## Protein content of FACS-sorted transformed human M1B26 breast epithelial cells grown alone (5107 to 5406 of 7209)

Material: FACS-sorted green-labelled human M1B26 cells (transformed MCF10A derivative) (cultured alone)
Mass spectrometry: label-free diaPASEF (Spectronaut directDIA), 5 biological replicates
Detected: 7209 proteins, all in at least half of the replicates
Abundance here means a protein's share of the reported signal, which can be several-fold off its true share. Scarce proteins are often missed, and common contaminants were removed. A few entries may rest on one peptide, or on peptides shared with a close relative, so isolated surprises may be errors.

gene_name	protein	abundance (ppm)	seen_in
ELF1	ETS-related transcription factor Elf-1	13	5/5
NHERF2	Na(+)/H(+) exchange regulatory cofactor NHE-RF2	13	5/5
HERC2	E3 ubiquitin-protein ligase HERC2	13	5/5
TTC17	Tetratricopeptide repeat protein 17	13	5/5
SEC61G	Protein transport protein Sec61 subunit gamma	13	5/5
FZD6	Frizzled-6	13	5/5
MFN1	Mitofusin-1	13	5/5
ARHGAP17	Rho GTPase-activating protein 17	13	5/5
MARVELD1	MARVEL domain-containing protein 1	13	5/5
NAA38	N-alpha-acetyltransferase 38, NatC auxiliary subunit	13	5/5
MED6	Mediator of RNA polymerase II transcription subunit 6	13	5/5
ANKRD54	Ankyrin repeat domain-containing protein 54	13	5/5
GHDC	GH3 domain-containing protein	13	5/5
PARS2	Probable proline--tRNA ligase, mitochondrial	13	5/5
SNX15	Sorting nexin-15	13	5/5
RETREG2	Reticulophagy regulator 2	13	5/5
SLC9A6	Sodium/hydrogen exchanger 6	13	5/5
MUC1	Mucin-1	13	5/5
TRMU	Mitochondrial tRNA-specific 2-thiouridylase 1	13	5/5
RREB1	Ras-responsive element-binding protein 1	13	5/5
PRKAB1	5'-AMP-activated protein kinase subunit beta-1	13	5/5
PSMB10	Proteasome subunit beta type-10	13	5/5
HYCC1	Hyccin	13	5/5
SUOX	Sulfite oxidase, mitochondrial	13	5/5
GGCX	Vitamin K-dependent gamma-carboxylase	13	5/5
MYOM2	Myomesin-2	13	4/5
ARB2A	Cotranscriptional regulator ARB2A	13	5/5
LRSAM1	E3 ubiquitin-protein ligase LRSAM1	13	5/5
SARG	Specifically androgen-regulated gene protein	13	5/5
DPY19L4	Probable C-mannosyltransferase DPY19L4	13	5/5
SHCBP1	SHC SH2 domain-binding protein 1	13	5/5
SERINC1	Serine incorporator 1	13	5/5
CYTH2	Cytohesin-2	13	5/5
CDC42BPG	Serine/threonine-protein kinase MRCK gamma	13	5/5
MAN2B1	Lysosomal alpha-mannosidase	13	5/5
CCNH	Cyclin-H	13	5/5
PTRHD1	Putative peptidyl-tRNA hydrolase PTRHD1	13	5/5
SIPA1L1	Signal-induced proliferation-associated 1-like protein 1	13	5/5
GPR107	Protein GPR107	13	5/5
C18orf21	UPF0711 protein C18orf21	13	5/5
CHIC2	Cysteine-rich hydrophobic domain-containing protein 2	13	4/5
ZC3H8	Zinc finger CCCH domain-containing protein 8	13	5/5
PLPP1	Phospholipid phosphatase 1	13	3/5
DLG3	Disks large homolog 3	13	5/5
MARF1	Meiosis regulator and mRNA stability factor 1	13	5/5
PDLIM2	PDZ and LIM domain protein 2	13	5/5
SMG9	Nonsense-mediated mRNA decay factor SMG9	13	5/5
PANK3	Pantothenate kinase 3	13	5/5
PTPN3	Tyrosine-protein phosphatase non-receptor type 3	13	5/5
RBM47	RNA-binding protein 47	12	5/5
ULK3	Serine/threonine-protein kinase ULK3	12	5/5
TYSND1	Peroxisomal leader peptide-processing protease	12	5/5
NUDT1	Oxidized purine nucleoside triphosphate hydrolase	12	5/5
ZNF830	Zinc finger protein 830	12	5/5
MTHFSD	Methenyltetrahydrofolate synthase domain-containing protein	12	5/5
RCOR3	REST corepressor 3	12	5/5
KIF1C	Kinesin-like protein KIF1C	12	5/5
STBD1	Starch-binding domain-containing protein 1	12	5/5
SLC49A4	Solute carrier family 49 member 4	12	5/5
NSD2	Histone-lysine N-methyltransferase NSD2	12	5/5
HIVEP2	Transcription factor HIVEP2	12	5/5
CDYL	Chromodomain Y-like protein	12	5/5
CEP44	Centrosomal protein of 44 kDa	12	5/5
TBC1D10A	TBC1 domain family member 10A	12	5/5
MED24	Mediator of RNA polymerase II transcription subunit 24	12	5/5
RAB17	Ras-related protein Rab-17	12	5/5
MFAP3	Microfibril-associated glycoprotein 3	12	5/5
CHAF1A	Chromatin assembly factor 1 subunit A	12	5/5
TBPL1	TATA box-binding protein-like 1	12	5/5
ARV1	Protein ARV1	12	5/5
ANKRD40	Ankyrin repeat domain-containing protein 40	12	5/5
IQSEC1	IQ motif and SEC7 domain-containing protein 1	12	5/5
TLCD3A	TLC domain-containing protein 3A	12	5/5
APOBEC3F	DNA dC->dU-editing enzyme APOBEC-3F	12	5/5
DCUN1D4	DCN1-like protein 4	12	5/5
TFDP1	Transcription factor Dp-1	12	5/5
CDK2AP1/CDK2AP2	Cyclin-dependent kinase 2-associated protein 1	12	5/5
ANKRD13A	Ankyrin repeat domain-containing protein 13A	12	5/5
SCAF8	SR-related and CTD-associated factor 8	12	5/5
AFAP1	Actin filament-associated protein 1	12	5/5
MTPN	Myotrophin	12	5/5
ANKRD16	Ankyrin repeat domain-containing protein 16	12	4/5
TNRC6B	Trinucleotide repeat-containing gene 6B protein	12	5/5
DLG5	Disks large homolog 5	12	5/5
MBOAT2	Membrane-bound glycerophospholipid O-acyltransferase 2	12	5/5
ARG2	Arginase-2, mitochondrial	12	5/5
RIOK2	Serine/threonine-protein kinase RIO2	12	5/5
ENOSF1	Mitochondrial enolase superfamily member 1	12	5/5
SLC25A46	Mitochondrial outer membrane protein SLC25A46	12	5/5
MAD2L1BP	MAD2L1-binding protein	12	5/5
BACH1	Transcription regulator protein BACH1	12	5/5
NUDT14	Uridine diphosphate glucose pyrophosphatase NUDT14	12	5/5
CHEK1	Serine/threonine-protein kinase Chk1	12	5/5
TTK	Dual specificity protein kinase TTK	12	5/5
ALAD	Delta-aminolevulinic acid dehydratase	12	5/5
SYTL1	Synaptotagmin-like protein 1	12	5/5
USP34	Ubiquitin carboxyl-terminal hydrolase 34	12	5/5
GAS2L1	GAS2-like protein 1	12	5/5
TCP11L1	T-complex protein 11-like protein 1	12	5/5
PHYH	Phytanoyl-CoA dioxygenase, peroxisomal	12	5/5
NCK2	Cytoplasmic protein NCK2	12	5/5
ATP6AP2	Renin receptor	12	5/5
ALG2	Alpha-1,3/1,6-mannosyltransferase ALG2	12	5/5
ZNF384	Zinc finger protein 384	12	5/5
HOMER3	Homer protein homolog 3	12	5/5
L1CAM	Neural cell adhesion molecule L1	12	5/5
ADIPOR1	Adiponectin receptor protein 1	12	5/5
JAGN1	Protein jagunal homolog 1	12	5/5
MUL1	Mitochondrial ubiquitin ligase activator of NFKB 1	12	5/5
UBE2F	NEDD8-conjugating enzyme UBE2F	12	5/5
SLC25A52/SLC25A51	Mitochondrial nicotinamide adenine dinucleotide transporter SLC25A52	12	5/5
NPAT	Protein NPAT	12	5/5
POFUT2	GDP-fucose protein O-fucosyltransferase 2	12	4/5
GLTP	Glycolipid transfer protein	12	5/5
ATP11A	Phospholipid-transporting ATPase IH	12	5/5
DGCR8	Microprocessor complex subunit DGCR8	12	4/5
MYO5B	Unconventional myosin-Vb	12	5/5
FBXW9	F-box/WD repeat-containing protein 9	12	5/5
DNAJC21	DnaJ homolog subfamily C member 21	12	5/5
MVB12A	Multivesicular body subunit 12A	12	5/5
PPIL3	Peptidyl-prolyl cis-trans isomerase-like 3	12	5/5
DAXX	Death domain-associated protein 6	12	5/5
NAA80	N-alpha-acetyltransferase 80	12	5/5
CUEDC2	CUE domain-containing protein 2	12	5/5
VMA22	Vacuolar ATPase assembly protein VMA22	12	5/5
SDF2	Stromal cell-derived factor 2	12	5/5
POLB	DNA polymerase beta	12	5/5
HDHD2	Haloacid dehalogenase-like hydrolase domain-containing protein 2	12	5/5
PTPN13	Tyrosine-protein phosphatase non-receptor type 13	12	5/5
AP1AR	AP-1 complex-associated regulatory protein	12	4/5
FIZ1	Flt3-interacting zinc finger protein 1	12	5/5
SORL1	Sortilin-related receptor	12	5/5
SMC5	Structural maintenance of chromosomes protein 5	12	5/5
PNISR	Arginine/serine-rich protein PNISR	12	5/5
STRADA	STE20-related kinase adapter protein alpha	12	5/5
FGF2	Fibroblast growth factor 2	12	5/5
IGSF8	Immunoglobulin superfamily member 8	12	5/5
PEX19	Peroxisomal biogenesis factor 19	12	5/5
PHACTR4	Phosphatase and actin regulator 4	12	5/5
GINS4	DNA replication complex GINS protein SLD5	12	5/5
ZCCHC10	Zinc finger CCHC domain-containing protein 10	12	5/5
ELP5	Elongator complex protein 5	12	5/5
EIF4E2	Eukaryotic translation initiation factor 4E type 2	12	5/5
GTF2H4	General transcription factor IIH subunit 4	12	5/5
FANCI	Fanconi anemia group I protein	12	5/5
TTC39C	Tetratricopeptide repeat protein 39C	12	5/5
PTAR1	Protein prenyltransferase alpha subunit repeat-containing protein 1	12	5/5
TK2	Thymidine kinase 2, mitochondrial	12	5/5
NMRAL1	NmrA-like family domain-containing protein 1	12	5/5
DVL3	Segment polarity protein dishevelled homolog DVL-3	12	5/5
DPY19L3	Protein C-mannosyl-transferase DPY19L3	12	5/5
LEPROTL1	Leptin receptor overlapping transcript-like 1	12	5/5
MAN2A1	Alpha-mannosidase 2	12	5/5
H6PD	GDH/6PGL endoplasmic bifunctional protein	12	5/5
ACOX3	Peroxisomal acyl-coenzyme A oxidase 3	12	5/5
NANP	N-acylneuraminate-9-phosphatase	12	5/5
NCAPH2	Condensin-2 complex subunit H2	12	5/5
TADA3	Transcriptional adapter 3	12	5/5
LUC7L	Putative RNA-binding protein Luc7-like 1	12	5/5
SLC35B1	Solute carrier family 35 member B1	12	3/5
COA1	Cytochrome c oxidase assembly factor 1 homolog	12	5/5
LONP2	Lon protease homolog 2, peroxisomal	12	5/5
CHPT1	Cholinephosphotransferase 1	12	5/5
NDC80	Kinetochore protein NDC80 homolog	12	5/5
WBP4	WW domain-binding protein 4	12	5/5
ZNF280C	Zinc finger protein 280C	12	5/5
MTHFR	Methylenetetrahydrofolate reductase (NADPH)	12	5/5
HELLS	Lymphoid-specific helicase	12	5/5
ATN1	Atrophin-1	12	5/5
GK	Glycerol kinase	12	5/5
RCCD1	RCC1 domain-containing protein 1	12	5/5
ELL	RNA polymerase II elongation factor ELL	12	5/5
HOOK3	Protein Hook homolog 3	12	5/5
CDK13	Cyclin-dependent kinase 13	12	5/5
DIAPH3	Protein diaphanous homolog 3	12	5/5
THEM4	Acyl-coenzyme A thioesterase THEM4	12	5/5
AXL	Tyrosine-protein kinase receptor UFO	12	5/5
WWP2	NEDD4-like E3 ubiquitin-protein ligase WWP2	12	5/5
INO80E	INO80 complex subunit E	12	5/5
FANCD2	Fanconi anemia group D2 protein	12	5/5
TDG	G/T mismatch-specific thymine DNA glycosylase	12	5/5
CDC42SE2	CDC42 small effector protein 2	12	5/5
SUMO2	Small ubiquitin-related modifier 2	12	5/5
B3GAT3	Galactosylgalactosylxylosylprotein 3-beta-glucuronosyltransferase 3	12	5/5
TMLHE	Trimethyllysine dioxygenase, mitochondrial	12	5/5
UBE3D	E3 ubiquitin-protein ligase E3D	12	5/5
ATG2A	Autophagy-related protein 2 homolog A	12	5/5
RAB5IF	GEL complex subunit OPTI	12	5/5
BRAP	BRCA1-associated protein	12	5/5
NTAQ1	Protein N-terminal glutamine amidohydrolase	12	5/5
ZNF185	Zinc finger protein 185	12	5/5
RRAS	Ras-related protein R-Ras	12	5/5
ZNF740	Zinc finger protein 740	12	5/5
GMIP	GEM-interacting protein	12	5/5
MAP3K7	Mitogen-activated protein kinase kinase kinase 7	12	5/5
DVL2	Segment polarity protein dishevelled homolog DVL-2	12	5/5
ITSN2	Intersectin-2	12	5/5
PRKN	E3 ubiquitin-protein ligase parkin	12	4/5
IL1RAP	Interleukin-1 receptor accessory protein	12	5/5
ENDOD1	Endonuclease domain-containing 1 protein	12	5/5
INPP5F	Phosphatidylinositide phosphatase SAC2	12	5/5
GPATCH1	G patch domain-containing protein 1	12	5/5
DUSP6	Dual specificity protein phosphatase 6	12	5/5
SERINC3	Serine incorporator 3	12	5/5
VIPAS39	Spermatogenesis-defective protein 39 homolog	12	5/5
RBMX2	RNA-binding motif protein, X-linked 2	12	5/5
TYK2	Non-receptor tyrosine-protein kinase TYK2	12	5/5
PIGG	GPI ethanolamine phosphate transferase 2, catalytic subunit	12	4/5
RPP21	Ribonuclease P protein subunit p21	12	5/5
TPRG1L	Tumor protein p63-regulated gene 1-like protein	12	4/5
PHYKPL	5-phosphohydroxy-L-lysine phospho-lyase	12	5/5
STEEP1	STING ER exit protein	12	5/5
PRRC2B	Protein PRRC2B	12	5/5
ZNF281	Zinc finger protein 281	12	5/5
FPGT	Fucose-1-phosphate guanylyltransferase	12	5/5
EPS8L1	Epidermal growth factor receptor kinase substrate 8-like protein 1	11	5/5
DSCC1	Sister chromatid cohesion protein DCC1	11	5/5
CARD19	Caspase recruitment domain-containing protein 19	11	5/5
MRPL57	Large ribosomal subunit protein mL63	11	5/5
ZDHHC6	Palmitoyltransferase ZDHHC6	11	5/5
SETX	Probable helicase senataxin	11	5/5
SPAG5	Sperm-associated antigen 5	11	5/5
ALDH1L1	Cytosolic 10-formyltetrahydrofolate dehydrogenase	11	5/5
SLC4A2	Anion exchange protein 2	11	5/5
COX11	Cytochrome c oxidase assembly protein COX11, mitochondrial	11	5/5
NFIX	Nuclear factor 1 X-type	11	5/5
FLCN	Folliculin	11	5/5
VPS39	Vam6/Vps39-like protein	11	5/5
SAMD1	Sterile alpha motif domain-containing protein 1	11	5/5
PLPP6	Polyisoprenoid diphosphate/phosphate phosphohydrolase PLPP6	11	5/5
PDK3	[Pyruvate dehydrogenase (acetyl-transferring)] kinase isozyme 3, mitochondrial	11	5/5
FUT8	Alpha-(1,6)-fucosyltransferase	11	5/5
MAEA	E3 ubiquitin-protein transferase MAEA	11	5/5
SLC30A6	Zinc transporter 6	11	5/5
DGKE	Diacylglycerol kinase epsilon	11	5/5
MT-CO3	Cytochrome c oxidase subunit 3	11	5/5
COMMD10	COMM domain-containing protein 10	11	5/5
STK32C	Serine/threonine-protein kinase 32C	11	5/5
BLTP2	Bridge-like lipid transfer protein family member 2	11	5/5
TGFB1I1	Transforming growth factor beta-1-induced transcript 1 protein	11	5/5
ANAPC4	Anaphase-promoting complex subunit 4	11	5/5
VPS41	Vacuolar protein sorting-associated protein 41 homolog	11	5/5
EFNA5	Ephrin-A5	11	5/5
PTP4A1	Protein tyrosine phosphatase type IVA 1	11	5/5
MAN1B1	Endoplasmic reticulum mannosyl-oligosaccharide 1,2-alpha-mannosidase	11	5/5
CACTIN	Splicing factor Cactin	11	5/5
SDHD	Succinate dehydrogenase [ubiquinone] cytochrome b small subunit, mitochondrial	11	5/5
ISG15	Ubiquitin-like protein ISG15	11	5/5
IGF1R	Insulin-like growth factor 1 receptor	11	5/5
ATRAID	All-trans retinoic acid-induced differentiation factor	11	5/5
GEMIN8	Gem-associated protein 8	11	5/5
NSMAF	Protein FAN	11	5/5
ANGEL2	Protein angel homolog 2	11	5/5
ANKRD28	Serine/threonine-protein phosphatase 6 regulatory ankyrin repeat subunit A	11	5/5
AJUBA	LIM domain-containing protein ajuba	11	5/5
GSKIP	GSK3B-interacting protein	11	4/5
RNF220	E3 ubiquitin-protein ligase RNF220	11	5/5
HAUS8	HAUS augmin-like complex subunit 8	11	5/5
CEP170B	Centrosomal protein of 170 kDa protein B	11	5/5
CHD9	Chromodomain-helicase-DNA-binding protein 9	11	5/5
COX14	Cytochrome c oxidase assembly protein COX14	11	4/5
RMC1	Regulator of MON1-CCZ1 complex	11	5/5
POLR3D	DNA-directed RNA polymerase III subunit RPC4	11	5/5
CHEK2	Serine/threonine-protein kinase Chk2	11	5/5
ZDHHC13	Palmitoyltransferase ZDHHC13	11	5/5
CROT	Peroxisomal carnitine O-octanoyltransferase	11	5/5
WDR45	WD repeat domain phosphoinositide-interacting protein 4	11	5/5
RRP36	Ribosomal RNA processing protein 36 homolog	11	5/5
TBC1D22A	TBC1 domain family member 22A	11	5/5
CYP4X1	Cytochrome P450 4X1	11	3/5
MFSD1	Lysosomal dipeptide transporter MFSD1	11	5/5
EP400	E1A-binding protein p400	11	5/5
DNLZ	DNL-type zinc finger protein	11	5/5
KIF4A	Chromosome-associated kinesin KIF4A	11	5/5
EXOG	Nuclease EXOG, mitochondrial	11	5/5
COX19	Cytochrome c oxidase assembly protein COX19	11	5/5
MICAL2	[F-actin]-monooxygenase MICAL2	11	5/5
TTC3	E3 ubiquitin-protein ligase TTC3	11	5/5
UGGT2	UDP-glucose:glycoprotein glucosyltransferase 2	11	5/5
FADS3	Fatty acid desaturase 3	11	5/5
ACAD8	Isobutyryl-CoA dehydrogenase, mitochondrial	11	5/5
IFT122	Intraflagellar transport protein 122 homolog	11	5/5
SMIM26	Small integral membrane protein 26	11	4/5
RNF41	E3 ubiquitin-protein ligase NRDP1	11	5/5
DMXL1	DmX-like protein 1	11	5/5
MRGBP	MRG/MORF4L-binding protein	11	5/5
JMJD4	2-oxoglutarate and iron-dependent oxygenase JMJD4	11	5/5
LRRC1	Leucine-rich repeat-containing protein 1	11	5/5
TMEM179B	Transmembrane protein 179B	11	5/5
CD320	CD320 antigen	11	5/5
RACGAP1	Rac GTPase-activating protein 1	11	5/5
POLD2	DNA polymerase delta subunit 2	11	5/5
PRKCD	Protein kinase C delta type	11	5/5
UNC93B1	Protein unc-93 homolog B1	11	5/5
MAST4	Microtubule-associated serine/threonine-protein kinase 4	11	5/5
SMG6	Telomerase-binding protein EST1A	11	5/5
ATG13	Autophagy-related protein 13	11	5/5
SLC12A9	Solute carrier family 12 member 9	11	5/5
INPPL1	Phosphatidylinositol 3,4,5-trisphosphate 5-phosphatase 2	11	5/5
KMT2C	Histone-lysine N-methyltransferase 2C	11	5/5